## Human foreskin fibroblast proteins captured with HCMV lncRNA RNA2.7 (sense vs antisense probes)

RNA2.7 is the most abundant long non-coding RNA of human cytomegalovirus and has been linked to protecting infected cells from death. Foreskin fibroblasts lytically infected with HCMV strain Toledo were UV-crosslinked, and RNA2.7 with its bound proteins was pulled down using biotinylated probes. Proteins captured by RNA2.7-targeting probes were compared with those captured by probes of the opposite strand.

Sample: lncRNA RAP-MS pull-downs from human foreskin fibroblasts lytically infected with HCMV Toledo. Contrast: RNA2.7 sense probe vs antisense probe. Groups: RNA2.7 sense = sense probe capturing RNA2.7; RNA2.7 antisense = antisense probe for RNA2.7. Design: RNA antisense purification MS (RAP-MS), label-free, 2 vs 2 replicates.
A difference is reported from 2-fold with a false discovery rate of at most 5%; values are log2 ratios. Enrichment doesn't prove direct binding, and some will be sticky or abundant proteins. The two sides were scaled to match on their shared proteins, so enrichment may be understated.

Of 1023 proteins compared, 12 were enriched.

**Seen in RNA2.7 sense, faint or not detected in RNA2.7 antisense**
Gene	Description	Replicates detected
FNDC3B	Fibronectin type III domain-containing protein 3B	2/2
RC3H1	Roquin-1	2/2
GARRE1	Granule associated Rac and RHOG effector protein 1	2/2
RBM38	RNA-binding protein 38	2/2
MEX3C	RNA-binding E3 ubiquitin-protein ligase MEX3C	2/2
ZC3H12A	Endoribonuclease ZC3H12A	2/2
LARP4	La-related protein 4	2/2
EIF4E	Eukaryotic translation initiation factor 4E	2/2
EIF4G3	Eukaryotic translation initiation factor 4 gamma 3	2/2
TNRC6A	Trinucleotide repeat-containing gene 6A protein	2/2
SAMD4A	Protein Smaug homolog 1	2/2
TNRC6B	Trinucleotide repeat-containing gene 6B protein	2/2

The few proteins found only with the RNA2.7 probes share roles in mRNA repression and decay: Roquin-1, Regnase-1 (ZC3H12A), the miRNA-silencing scaffolds TNRC6A and TNRC6B, Smaug homolog SAMD4A and MEX3C. Because this is a pull-down, these proteins reflect association with the RNA rather than their amounts in the cell.